## Proteome of human SH-SY5Y cells differentiated into sensory-like neurons [1-331 of 1327]

SH-SY5Y is a human neuroblastoma cell line that can be differentiated into neuron-like cells, here with a sensory-like phenotype. These untreated cells were grown without collagen coating or peptide and serve as the baseline for a study of the tick-derived analgesic peptide cAmbly.

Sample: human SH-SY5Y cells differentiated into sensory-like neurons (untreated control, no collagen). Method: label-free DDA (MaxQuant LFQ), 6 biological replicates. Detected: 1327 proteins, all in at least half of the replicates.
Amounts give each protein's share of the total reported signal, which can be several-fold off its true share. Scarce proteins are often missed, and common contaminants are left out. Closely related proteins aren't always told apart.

ACTG1 [P63261]: 4.9%; H2BC14 [Q99879]: 3.8%; H3C15/H3C1/H3-3A/… [Q71DI3]: 2.7%; TUBB4B [P68371]: 2.5%; DPYSL5 [Q9BPU6]: 2.4%; H2AC14/H2AC12/H2AC18/… [Q99878]: 1.9%; TUBA1B [P68363]: 1.8%; EEF1A1/EEF1A1P5 [P68104]: 1.3%; H1-4 [P10412]: 1.3%; H4C1 [P62805]: 1.3%; TUBB2B [Q9BVA1]: 1.1%; HMGB1/HMGB1P1 [P09429]: 0.93%; CFL1 [P23528]: 0.83%.
H2BC11 [P06899]: 0.74%; PKM [P14618]: 0.7%; DPYSL3 [Q14195]: 0.64%; PPIA [P62937]: 0.64%; NPM1 [P06748]: 0.59%; HSP90AB1 [P08238]: 0.58%; VIM [P08670]: 0.57%; GAPDH [P04406]: 0.57%; HSPA8 [P11142]: 0.53%; FSCN1 [Q16658]: 0.51%; TMSB4X [P62328]: 0.51%; RBP1 [P09455]: 0.51%; ENO1 [P06733]: 0.49%.
VGF [O15240]: 0.49%; TPM4 [P67936]: 0.49%; HMGB2 [P26583]: 0.48%; UCHL1 [P09936]: 0.48%; H1-5 [P16401]: 0.46%; H2AZ2/H2AZ1 [Q71UI9]: 0.45%; LDHB [P07195]: 0.44%; CALR [P27797]: 0.42%; HSP90AA1 [P07900]: 0.41%; ANP32A [P39687]: 0.41%; HNRNPA2B1 [P22626]: 0.39%; YWHAG [P61981]: 0.37%; TUBB8 [Q3ZCM7]: 0.37%.
H1-2 [P16403]: 0.36%; HNRNPU [Q00839]: 0.36%; GSTP1 [P09211]: 0.34%; CEP170 [Q5SW79]: 0.34%; SFPQ [P23246]: 0.34%; HNRNPA3 [P51991]: 0.32%; YWHAZ [P63104]: 0.32%; PRDX2 [P32119]: 0.32%; TUBB3 [Q13509]: 0.31%; HNRNPA1/HNRNPA1L2 [P09651]: 0.31%; HNRNPH1 [P31943]: 0.3%; CKB [P12277]: 0.3%; TUBB [P07437]: 0.3%.
NME2/NME2P1 [P22392]: 0.29%; PGAM1 [P18669]: 0.29%; PDIA3 [P30101]: 0.29%; TPM3 [P06753]: 0.29%; PRDX1 [Q06830]: 0.28%; SLC25A6 [P12236]: 0.28%; LGALS1 [P09382]: 0.27%; HSP90B1 [P14625]: 0.27%; HSPD1 [P10809]: 0.26%; YWHAQ [P27348]: 0.26%; TPI1 [P60174]: 0.26%; EEF2 [P13639]: 0.26%; HNRNPD [Q14103]: 0.26%.
DPYSL2 [Q16555]: 0.25%; TMSB10 [P63313]: 0.24%; CTSB [P07858]: 0.23%; HNRNPC [P07910]: 0.23%; EMILIN1 [Q9Y6C2]: 0.22%; RAN [P62826]: 0.22%; HNRNPK [P61978]: 0.22%; YWHAE [P62258]: 0.21%; PARK7 [Q99497]: 0.21%; ARHGDIA [P52565]: 0.21%; EIF5A/EIF5AL1/EIF5A2 [P63241]: 0.2%; HSPA5 [P11021]: 0.2%; STMN1 [P16949]: 0.2%.
EIF4A1 [P60842]: 0.2%; RPLP0/RPLP0P6 [P05388]: 0.2%; ATP5F1B [P06576]: 0.2%; CSE1L [P55060]: 0.2%; HNRNPM [P52272]: 0.2%; CLTC [Q00610]: 0.2%; MACROH2A2 [Q9P0M6]: 0.19%; ALDOA [P04075]: 0.19%; RBMX [P38159]: 0.19%; PPIB [P23284]: 0.18%; NONO [Q15233]: 0.18%; PGD [P52209]: 0.18%; LDHA [P00338]: 0.18%.
RPL18 [Q07020]: 0.18%; ILF3 [Q12906]: 0.18%; TUFM [P49411]: 0.18%; PDIA6 [Q15084]: 0.18%; PTMS [P20962]: 0.17%; LMNB1 [P20700]: 0.17%; RPL7 [P18124]: 0.17%; RPS15 [P62841]: 0.17%; PFN1 [P07737]: 0.16%; MYL6 [P60660]: 0.16%; MYH9 [P35579]: 0.16%; PGK1 [P00558]: 0.16%; HSPE1 [P61604]: 0.16%.
ATP5F1A [P25705]: 0.16%; RPL4 [P36578]: 0.16%; CAP1 [Q01518]: 0.16%; SRSF1 [Q07955]: 0.15%; RPS4X [P62701]: 0.15%; RPSA [P08865]: 0.15%; TBCA [O75347]: 0.15%; RPS5 [P46782]: 0.15%; MDK [P21741]: 0.15%; DDAH1 [O94760]: 0.15%; LMNA [P02545]: 0.15%; MACROH2A1 [O75367]: 0.15%; RPS12 [P25398]: 0.15%.
P4HB [P07237]: 0.15%; HNRNPL [P14866]: 0.14%; YBX1 [P67809]: 0.14%; RPS11 [P62280]: 0.14%; CALM3/CALM2/CALM1 [P0DP25]: 0.14%; SRSF2 [Q01130]: 0.14%; PEBP1 [P30086]: 0.14%; TAGLN2 [P37802]: 0.14%; RPS3A [P61247]: 0.14%; SNRPD2 [P62316]: 0.14%; H1-10 [Q92522]: 0.14%; KHDRBS1 [Q07666]: 0.14%; MAP1B [P46821]: 0.14%.
PTBP1 [P26599]: 0.14%; SRSF7 [Q16629]: 0.14%; MPST [P25325]: 0.14%; SET/SETSIP [Q01105]: 0.13%; RPL23A [P62750]: 0.13%; RPS29 [P62273]: 0.13%; GANAB [Q14697]: 0.13%; SRSF3 [P84103]: 0.13%; RAC1 [P63000]: 0.13%; RPS27 [P42677]: 0.13%; GDI1 [P31150]: 0.13%; PHB2 [Q99623]: 0.13%; GNAS [P63092]: 0.13%.
HNRNPH3 [P31942]: 0.13%; RPS19 [P39019]: 0.13%; TRA2B [P62995]: 0.13%; PSAP [P07602]: 0.13%; PCBP1 [Q15365]: 0.12%; ENO2 [P09104]: 0.12%; RPS14 [P62263]: 0.12%; RPL15 [P61313]: 0.12%; RPL8 [P62917]: 0.12%; NCL [P19338]: 0.12%; SLC25A3 [Q00325]: 0.12%; RPL7A [P62424]: 0.12%; CLIC4 [Q9Y696]: 0.12%.
RANBP1 [P43487]: 0.12%; PRDX6 [P30041]: 0.12%; TCP1 [P17987]: 0.12%; CDC42 [P60953]: 0.12%; ERH [P84090]: 0.12%; RPS20 [P60866]: 0.12%; RPS18 [P62269]: 0.12%; HNRNPA0 [Q13151]: 0.12%; HINT1 [P49773]: 0.12%; RPL10A [P62906]: 0.12%; HSPA9 [P38646]: 0.12%; ANXA5 [P08758]: 0.12%; RPS3 [P23396]: 0.11%.
VCP [P55072]: 0.11%; TRIM28 [Q13263]: 0.11%; RPS7 [P62081]: 0.11%; H1-0 [P07305]: 0.11%; SPTBN1 [Q01082]: 0.11%; RPL32 [P62910]: 0.11%; UBA1 [P22314]: 0.11%; NUCKS1 [Q9H1E3]: 0.11%; SERBP1 [Q8NC51]: 0.11%; RPL6 [Q02878]: 0.11%; EEF1G [P26641]: 0.11%; HSPB1 [P04792]: 0.11%; CPSF1 [Q10570]: 0.11%.
RPL29 [P47914]: 0.11%; INA [Q16352]: 0.11%; FUS [P35637]: 0.11%; FUBP1 [Q96AE4]: 0.11%; SRP14 [P37108]: 0.11%; GNB1 [P62873]: 0.11%; KPNB1 [Q14974]: 0.11%; RPS6 [P62753]: 0.11%; HNRNPR [O43390]: 0.1%; RHOA [P61586]: 0.1%; DBI [P07108]: 0.1%; RPL13A [P40429]: 0.1%; CCT2 [P78371]: 0.1%.
YWHAB [P31946]: 0.1%; RPS13 [P62277]: 0.1%; RPL3 [P39023]: 0.1%; RACK1 [P63244]: 0.1%; ALYREF [Q86V81]: 0.1%; ELAVL4 [P26378]: 0.1%; MYH10 [P35580]: 0.1%; RPS2 [P15880]: 0.1%; HSPA1B/HSPA1A [P0DMV9]: 0.1%; MATR3 [P43243]: 0.1%; RPS8 [P62241]: 0.1%; PARP1 [P09874]: 0.1%; AKR1B1 [P15121]: 0.1%.
HNRNPDL [O14979]: 0.1%; RCC2 [Q9P258]: 0.1%; CCT5 [P48643]: 0.1%; CNN3 [Q15417]: 0.1%; HDGF [P51858]: 0.1%; RPS9 [P46781]: 0.1%; NEDD8 [Q15843]: 0.1%; DHX9 [Q08211]: 0.1%; TARDBP [Q13148]: 0.099%; SEPTIN7 [Q16181]: 0.099%; RPL10 [P27635]: 0.098%; KHSRP [Q92945]: 0.098%; RPL13 [P26373]: 0.097%.
TPM2 [P07951]: 0.097%; RPS10 [P46783]: 0.097%; RPL23 [P62829]: 0.097%; AHCY [P23526]: 0.096%; PTGES3 [Q15185]: 0.096%; HNRNPAB [Q99729]: 0.096%; STIP1 [P31948]: 0.096%; CRMP1 [Q14194]: 0.095%; RPL26L1 [Q9UNX3]: 0.095%; PDIA4 [P13667]: 0.095%; DDX17 [Q92841]: 0.094%; RPL22 [P35268]: 0.094%; PSMD2 [Q13200]: 0.094%.
RPL12 [P30050]: 0.093%; UBE2N [P61088]: 0.093%; SOD1 [P00441]: 0.092%; IDH2 [P48735]: 0.092%; RPL27 [P61353]: 0.092%; SRSF6 [Q13247]: 0.092%; RPL19 [P84098]: 0.092%; RPL31 [P62899]: 0.091%; HADHB [P55084]: 0.091%; RPLP2 [P05387]: 0.091%; CCT6A [P40227]: 0.091%; ACTR3 [P61158]: 0.091%; ACTN4 [O43707]: 0.09%.
NES [P48681]: 0.09%; MDH1 [P40925]: 0.09%; DDX39B [Q13838]: 0.09%; ILF2 [Q12905]: 0.089%; PRDX3 [P30048]: 0.088%; RPS26/RPS26P11 [P62854]: 0.088%; RPL18A [Q02543]: 0.087%; CS [O75390]: 0.087%; RPL5 [P46777]: 0.087%; HNRNPF [P52597]: 0.086%; APEX1 [P27695]: 0.086%; SRP9 [P49458]: 0.085%; VDAC1 [P21796]: 0.085%.
SEPTIN6 [Q14141]: 0.085%; CSTB [P04080]: 0.084%; SPTAN1 [Q13813]: 0.084%; PRDX5 [P30044]: 0.084%; GPI [P06744]: 0.083%; VDAC2 [P45880]: 0.083%; CLTA [P09496]: 0.082%; CBX1 [P83916]: 0.082%; DBN1 [Q16643]: 0.081%; NUTF2 [P61970]: 0.081%; SSB [P05455]: 0.081%; BANF1 [O75531]: 0.08%; GSTO1 [P78417]: 0.08%.
CCT8 [P50990]: 0.08%; COX5A [P20674]: 0.08%; RPS17 [P08708]: 0.079%; SEPTIN2 [Q15019]: 0.079%; CBX3 [Q13185]: 0.079%; CCT4 [P50991]: 0.078%; RPS15A [P62244]: 0.078%; CIRBP [Q14011]: 0.077%; TFPI2 [P48307]: 0.077%; COX5B [P10606]: 0.077%; RPL21 [P46778]: 0.076%; CRIP2 [P52943]: 0.076%; ARF1/ARF3 [P84077]: 0.076%.
HNRNPUL2 [Q1KMD3]: 0.076%; RAB6A [P20340]: 0.076%; PHB1 [P35232]: 0.076%; XRCC6 [P12956]: 0.075%; PAICS [P22234]: 0.075%; PCBP2 [Q15366]: 0.075%; CLIC1 [O00299]: 0.075%; NASP [P49321]: 0.074%; TMPO [P42167]: 0.073%; RPL27A [P46776]: 0.073%; MDH2 [P40926]: 0.073%; RPL38 [P63173]: 0.072%; COX4I1 [P13073]: 0.072%.
HMGN2 [P05204]: 0.072%; FLNA [P21333]: 0.072%; PRKCSH [P14314]: 0.072%; RPLP1 [P05386]: 0.071%; PGM1 [P36871]: 0.071%; SYNCRIP [O60506]: 0.07%; SNRPA [P09012]: 0.07%; SSBP1 [Q04837]: 0.07%; ARPC4 [P59998]: 0.069%; HMGB3 [O15347]: 0.069%; RPL28 [P46779]: 0.068%; RAB10 [P61026]: 0.068%; VAT1 [Q99536]: 0.068%.
RAB7A [P51149]: 0.067%; FKBP4 [Q02790]: 0.067%; UBE2L3/UBE2L5 [P68036]: 0.067%; FLNB [O75369]: 0.066%; RPL11 [P62913]: 0.066%; S100A11 [P31949]: 0.066%; RAB1A [P62820]: 0.066%; DDX5 [P17844]: 0.066%; CCT7 [Q99832]: 0.066%; ACAA2 [P42765]: 0.065%; RPL17 [P18621]: 0.065%; RBM14 [Q96PK6]: 0.065%; PSMC4 [P43686]: 0.064%.
CCT3 [P49368]: 0.064%; PPP2R1A [P30153]: 0.064%; JPT1 [Q9UK76]: 0.064%; ANP32B [Q92688]: 0.064%; TALDO1 [P37837]: 0.063%; RPS21 [P63220]: 0.063%.

Alongside actin, tubulins and histones, neuronal proteins rank high, including the collapsin response mediator proteins DPYSL5 and DPYSL3, the neurosecretory protein VGF, UCHL1 and the neuron-specific beta-III tubulin TUBB3. These are typical of a differentiated neuroblastoma line that extends neurites.